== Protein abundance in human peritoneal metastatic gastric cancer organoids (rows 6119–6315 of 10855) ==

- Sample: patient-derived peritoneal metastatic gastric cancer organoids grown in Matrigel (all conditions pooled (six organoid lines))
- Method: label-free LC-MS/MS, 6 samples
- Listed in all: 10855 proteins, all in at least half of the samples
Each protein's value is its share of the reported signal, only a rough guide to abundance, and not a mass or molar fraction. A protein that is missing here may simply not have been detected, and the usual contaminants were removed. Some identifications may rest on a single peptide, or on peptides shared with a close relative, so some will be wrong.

6119. HLCS (Biotin--protein ligase) | 13 ppm
6120. TAB1 (TGF-beta-activated kinase 1 and MAP3K7-binding protein 1) | 13 ppm
6121. ANK1 (Ankyrin-1) | 13 ppm
6122. ABHD3 (Phospholipase ABHD3) | 13 ppm
6123. PRKCZ (Protein kinase C zeta type) | 13 ppm
6124. MAP3K7 (Mitogen-activated protein kinase kinase kinase 7) | 13 ppm
6125. CREBBP (CREB-binding protein) | 13 ppm
6126. INO80 (Chromatin-remodeling ATPase INO80) | 13 ppm
6127. SSNA1 (Microtubule nucleation factor SSNA1) | 13 ppm
6128. HPS6 (BLOC-2 complex member HPS6) | 13 ppm
6129. RIOK2 (Serine/threonine-protein kinase RIO2) | 13 ppm
6130. POM121 (Nuclear envelope pore membrane protein POM 121) | 13 ppm
6131. IMPACT (Protein IMPACT) | 13 ppm
6132. NSMCE3 (Non-structural maintenance of chromosomes element 3 homolog) | 13 ppm
6133. UBL3 (Ubiquitin-like protein 3) | 13 ppm
6134. CHAC2 (Glutathione-specific gamma-glutamylcyclotransferase 2) | 13 ppm
6135. REPIN1 (DNA-binding protein REPIN1) | 13 ppm
6136. C19orf47 (Uncharacterized protein C19orf47) | 13 ppm
6137. RPUSD4 (Pseudouridylate synthase RPUSD4, mitochondrial) | 13 ppm
6138. CFAP57 (Cilia- and flagella-associated protein 57) | 13 ppm
6139. OSBP2 (Oxysterol-binding protein 2) | 13 ppm
6140. SCML2 (Sex comb on midleg-like protein 2) | 13 ppm
6141. PHACTR4 (Phosphatase and actin regulator 4) | 13 ppm
6142. CD320 (CD320 antigen) | 13 ppm
6143. MEF2D (Myocyte-specific enhancer factor 2D) | 13 ppm
6144. FTSJ1 (tRNA (cytidine(32)/guanosine(34)-2'-O)-methyltransferase) | 13 ppm
6145. EPHA1 (Ephrin type-A receptor 1) | 13 ppm
6146. PIEZO1 (Piezo-type mechanosensitive ion channel component 1) | 13 ppm
6147. IBTK (Inhibitor of Bruton tyrosine kinase) | 13 ppm
6148. TTC21B (Tetratricopeptide repeat protein 21B) | 13 ppm
6149. ABHD5 (1-acylglycerol-3-phosphate O-acyltransferase ABHD5) | 13 ppm
6150. TOPBP1 (DNA topoisomerase 2-binding protein 1) | 13 ppm
6151. TWSG1 (Twisted gastrulation protein homolog 1) | 13 ppm
6152. MANEA (Glycoprotein endo-alpha-1,2-mannosidase) | 13 ppm
6153. MEST (Mesoderm-specific transcript homolog protein) | 13 ppm
6154. FBXO6 (F-box only protein 6) | 13 ppm
6155. APOBEC3B (DNA dC->dU-editing enzyme APOBEC-3B) | 13 ppm
6156. EOGT (EGF domain-specific O-linked N-acetylglucosamine transferase) | 13 ppm
6157. COMMD1 (COMM domain-containing protein 1) | 13 ppm
6158. GJB1 (Gap junction beta-1 protein) | 13 ppm, seen in 5 of 6
6159. MBTD1 (MBT domain-containing protein 1) | 13 ppm
6160. MGRN1 (E3 ubiquitin-protein ligase MGRN1) | 13 ppm
6161. TMCC1 (Transmembrane and coiled-coil domains protein 1) | 13 ppm
6162. PARG (Poly(ADP-ribose) glycohydrolase) | 13 ppm
6163. RSBN1L (Lysine-specific demethylase RSBN1L) | 13 ppm
6164. JMJD1C (Probable JmjC domain-containing histone demethylation protein 2C) | 13 ppm
6165. SNX11 (Sorting nexin-11) | 13 ppm
6166. CAV1 (Caveolin-1) | 13 ppm
6167. MAP2K7 (Dual specificity mitogen-activated protein kinase kinase 7) | 13 ppm
6168. ERCC5 (DNA excision repair protein ERCC-5) | 13 ppm
6169. FBXL6 (F-box/LRR-repeat protein 6) | 13 ppm
6170. SOWAHA (Ankyrin repeat domain-containing protein SOWAHA) | 13 ppm, seen in 4 of 6
6171. RASA3 (Ras GTPase-activating protein 3) | 13 ppm
6172. MPV17L2 (Mpv17-like protein 2) | 13 ppm
6173. SHB (SH2 domain-containing adapter protein B) | 13 ppm
6174. GXYLT1 (Glucoside xylosyltransferase 1) | 13 ppm
6175. USP34 (Ubiquitin carboxyl-terminal hydrolase 34) | 13 ppm
6176. SHANK2 (SH3 and multiple ankyrin repeat domains protein 2) | 13 ppm
6177. GPCPD1 (Glycerophosphocholine phosphodiesterase GPCPD1) | 13 ppm
6178. CXXC1 (CXXC-type zinc finger protein 1) | 13 ppm
6179. AGO3 (Protein argonaute-3) | 13 ppm
6180. IFT70A (Intraflagellar transport protein 70A) | 13 ppm
6181. LRRC41 (Leucine-rich repeat-containing protein 41) | 13 ppm
6182. TTC17 (Tetratricopeptide repeat protein 17) | 13 ppm
6183. PITPNC1 (Cytoplasmic phosphatidylinositol transfer protein 1) | 13 ppm
6184. ODF2L (Protein BCAP) | 13 ppm
6185. ZC3H7A (Zinc finger CCCH domain-containing protein 7A) | 13 ppm
6186. GTF2H4 (General transcription factor IIH subunit 4) | 13 ppm
6187. CCDC88C (Protein Daple) | 13 ppm
6188. NFX1 (Transcriptional repressor NF-X1) | 13 ppm
6189. NAF1 (H/ACA ribonucleoprotein complex non-core subunit NAF1) | 13 ppm
6190. PIKFYVE (1-phosphatidylinositol 3-phosphate 5-kinase) | 13 ppm
6191. NBEAL1 (Neurobeachin-like protein 1) | 13 ppm
6192. RNF181 (E3 ubiquitin-protein ligase RNF181) | 13 ppm
6193. CLCN2 (Chloride channel protein 2) | 13 ppm
6194. CIAO3 (Cytosolic iron-sulfur assembly component 3) | 13 ppm
6195. TECPR1 (Tectonin beta-propeller repeat-containing protein 1) | 13 ppm
6196. LIMK2 (LIM domain kinase 2) | 13 ppm
6197. ATP8A2 (Phospholipid-transporting ATPase IB) | 13 ppm, seen in 5 of 6
6198. ZNF740 (Zinc finger protein 740) | 13 ppm
6199. MACROH2A2 (Core histone macro-H2A.2) | 13 ppm
6200. KMT2A (Histone-lysine N-methyltransferase 2A) | 13 ppm
6201. MICA (MHC class I polypeptide-related sequence A) | 13 ppm
6202. IL6ST (Interleukin-6 receptor subunit beta) | 13 ppm
6203. PSMG4 (Proteasome assembly chaperone 4) | 13 ppm
6204. ITGB7 (Integrin beta-7) | 13 ppm, seen in 5 of 6
6205. ANAPC10 (Anaphase-promoting complex subunit 10) | 13 ppm
6206. MRFAP1 (MORF4 family-associated protein 1) | 13 ppm
6207. RNASE1 (Ribonuclease pancreatic) | 13 ppm, seen in 4 of 6
6208. POMGNT2 (Protein O-linked-mannose beta-1,4-N-acetylglucosaminyltransferase 2) | 13 ppm
6209. PRKCE (Protein kinase C epsilon type) | 13 ppm
6210. FAN1 (Fanconi-associated nuclease 1) | 13 ppm, seen in 5 of 6
6211. MBOAT2 (Membrane-bound glycerophospholipid O-acyltransferase 2) | 13 ppm
6212. METTL26 (Methyltransferase-like 26) | 13 ppm
6213. TMEM19 (Transmembrane protein 19) | 13 ppm
6214. ATP9B (Probable phospholipid-transporting ATPase IIB) | 13 ppm
6215. IQSEC2 (IQ motif and SEC7 domain-containing protein 2) | 13 ppm
6216. CABLES1 (CDK5 and ABL1 enzyme substrate 1) | 13 ppm
6217. RNF170 (E3 ubiquitin-protein ligase RNF170) | 13 ppm
6218. CLIC6 (Chloride intracellular channel protein 6) | 13 ppm, seen in 5 of 6
6219. METTL2A (tRNA N(3)-cytidine methyltransferase METTL2A) | 13 ppm
6220. SPAG7 (Sperm-associated antigen 7) | 13 ppm
6221. USP6NL (USP6 N-terminal-like protein) | 13 ppm
6222. ESPN (Espin) | 13 ppm, seen in 5 of 6
6223. DERPC (Decreased expression in renal and prostate cancer protein) | 13 ppm
6224. NGRN (Neugrin) | 13 ppm
6225. TAF8 (Transcription initiation factor TFIID subunit 8) | 13 ppm
6226. KDM6A (Lysine-specific demethylase 6A) | 13 ppm
6227. DSN1 (Kinetochore-associated protein DSN1 homolog) | 13 ppm
6228. ACTR8 (Actin-related protein 8) | 13 ppm
6229. CLRN3 (Clarin-3) | 13 ppm, seen in 5 of 6
6230. MTRF1 (Peptide chain release factor 1, mitochondrial) | 13 ppm
6231. CDC34 (Ubiquitin-conjugating enzyme E2 R1) | 13 ppm
6232. UGCG (Ceramide glucosyltransferase) | 13 ppm
6233. TGFBR2 (TGF-beta receptor type-2) | 13 ppm, seen in 5 of 6
6234. MXRA5 (Matrix-remodeling-associated protein 5) | 13 ppm, seen in 5 of 6
6235. MED7 (Mediator of RNA polymerase II transcription subunit 7) | 13 ppm
6236. RAB39A (Ras-related protein Rab-39A) | 13 ppm
6237. CNEP1R1 (Nuclear envelope phosphatase-regulatory subunit 1) | 12 ppm
6238. CERK (Ceramide kinase) | 12 ppm
6239. BPGM (Bisphosphoglycerate mutase) | 12 ppm
6240. KBTBD2 (Kelch repeat and BTB domain-containing protein 2) | 12 ppm
6241. SIPA1L1 (Signal-induced proliferation-associated 1-like protein 1) | 12 ppm
6242. B3GLCT (Beta-1,3-glucosyltransferase) | 12 ppm
6243. BAG1 (BAG family molecular chaperone regulator 1) | 12 ppm
6244. ZFAND5 (AN1-type zinc finger protein 5) | 12 ppm
6245. CYP27C1 (Cytochrome P450 27C1) | 12 ppm, seen in 5 of 6
6246. FGFR4 (Fibroblast growth factor receptor 4) | 12 ppm
6247. CLTCL1 (Clathrin heavy chain 2) | 12 ppm
6248. UBAP1 (Ubiquitin-associated protein 1) | 12 ppm
6249. TTK (Dual specificity protein kinase TTK) | 12 ppm
6250. GRPEL2 (GrpE protein homolog 2, mitochondrial) | 12 ppm
6251. STS (Steryl-sulfatase) | 12 ppm
6252. MARVELD2 (MARVEL domain-containing protein 2) | 12 ppm
6253. TGFBI (Transforming growth factor-beta-induced protein ig-h3) | 12 ppm
6254. SP3 (Transcription factor Sp3) | 12 ppm
6255. BOD1L1 (Biorientation of chromosomes in cell division protein 1-like 1) | 12 ppm
6256. MTRR (Methionine synthase reductase) | 12 ppm
6257. USP54 (Ubiquitin carboxyl-terminal hydrolase 54) | 12 ppm
6258. RNF214 (RING finger protein 214) | 12 ppm
6259. PHF21A (PHD finger protein 21A) | 12 ppm
6260. PPP2R2D (Serine/threonine-protein phosphatase 2A 55 kDa regulatory subunit B delta isoform) | 12 ppm
6261. LRSAM1 (E3 ubiquitin-protein ligase LRSAM1) | 12 ppm
6262. CTU1 (Cytoplasmic tRNA 2-thiolation protein 1) | 12 ppm
6263. TRIM65 (E3 ubiquitin-protein ligase TRIM65) | 12 ppm
6264. CDK5RAP2 (CDK5 regulatory subunit-associated protein 2) | 12 ppm
6265. SHROOM3 (Protein Shroom3) | 12 ppm
6266. EFNB2 (Ephrin-B2) | 12 ppm
6267. EFNA1 (Ephrin-A1) | 12 ppm
6268. TYK2 (Non-receptor tyrosine-protein kinase TYK2) | 12 ppm
6269. COMMD5 (COMM domain-containing protein 5) | 12 ppm
6270. OBI1 (ORC ubiquitin ligase 1) | 12 ppm, seen in 5 of 6
6271. PTK2B (Protein-tyrosine kinase 2-beta) | 12 ppm
6272. ZFX (Zinc finger X-chromosomal protein) | 12 ppm
6273. USP11 (Ubiquitin carboxyl-terminal hydrolase 11) | 12 ppm
6274. WDR59 (GATOR2 complex protein WDR59) | 12 ppm
6275. POMP (Proteasome maturation protein) | 12 ppm
6276. SCOC (Short coiled-coil protein) | 12 ppm
6277. MOXD1 (DBH-like monooxygenase protein 1) | 12 ppm, seen in 5 of 6
6278. NRP1 (Neuropilin-1) | 12 ppm
6279. MTARC1 (Mitochondrial amidoxime-reducing component 1) | 12 ppm
6280. PDCL (Phosducin-like protein) | 12 ppm
6281. TDG (G/T mismatch-specific thymine DNA glycosylase) | 12 ppm
6282. CIC (Protein capicua homolog) | 12 ppm
6283. FGF10 (Fibroblast growth factor 10) | 12 ppm
6284. DPCD (Protein DPCD) | 12 ppm
6285. AMT (Aminomethyltransferase, mitochondrial) | 12 ppm, seen in 5 of 6
6286. RAI14 (Ankycorbin) | 12 ppm
6287. NAA40 (N-alpha-acetyltransferase 40) | 12 ppm
6288. HOMEZ (Homeobox and leucine zipper protein Homez) | 12 ppm
6289. SMG7 (Nonsense-mediated mRNA decay factor SMG7) | 12 ppm
6290. FASTKD3 (FAST kinase domain-containing protein 3, mitochondrial) | 12 ppm
6291. ZFYVE21 (Zinc finger FYVE domain-containing protein 21) | 12 ppm
6292. CEP85 (Centrosomal protein of 85 kDa) | 12 ppm
6293. NMRK1 (Nicotinamide riboside kinase 1) | 12 ppm, seen in 5 of 6
6294. COX14 (Cytochrome c oxidase assembly protein COX14) | 12 ppm
6295. DHRS13 (Dehydrogenase/reductase SDR family member 13) | 12 ppm
6296. SLC7A8 (Large neutral amino acids transporter small subunit 2) | 12 ppm
6297. DYRK1A (Dual specificity tyrosine-phosphorylation-regulated kinase 1A) | 12 ppm
6298. SEMA3B (Semaphorin-3B) | 12 ppm
6299. WBP4 (WW domain-binding protein 4) | 12 ppm
6300. MAGI3 (Membrane-associated guanylate kinase, WW and PDZ domain-containing protein 3) | 12 ppm
6301. H1-1 (Histone H1.1) | 12 ppm, seen in 5 of 6
6302. SMC6 (Structural maintenance of chromosomes protein 6) | 12 ppm
6303. BRWD1 (Bromodomain and WD repeat-containing protein 1) | 12 ppm
6304. TSR3 (18S rRNA aminocarboxypropyltransferase) | 12 ppm
6305. ZCCHC17 (Zinc finger CCHC domain-containing protein 17) | 12 ppm
6306. GIPC2 (PDZ domain-containing protein GIPC2) | 12 ppm
6307. KLK11 (Kallikrein-11) | 12 ppm, seen in 5 of 6
6308. CCDC186 (Coiled-coil domain-containing protein 186) | 12 ppm
6309. RHBDD1 (Rhomboid-related protein 4) | 12 ppm
6310. INCENP (Inner centromere protein) | 12 ppm
6311. TM7SF3 (Transmembrane 7 superfamily member 3) | 12 ppm
6312. RXRA (Retinoic acid receptor RXR-alpha) | 12 ppm
6313. NMT2 (Glycylpeptide N-tetradecanoyltransferase 2) | 12 ppm
6314. PEX12 (Peroxisome assembly protein 12) | 12 ppm
6315. ZWILCH (Protein zwilch homolog) | 12 ppm